# SL 18:0;O/16:1;O

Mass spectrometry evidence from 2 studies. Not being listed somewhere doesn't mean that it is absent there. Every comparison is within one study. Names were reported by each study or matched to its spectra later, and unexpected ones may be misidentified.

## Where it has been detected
- intestinal lumen (Homo sapiens) — 1 study
- stool (Homo sapiens) — 1 study
- liver (Mus musculus) — 1 study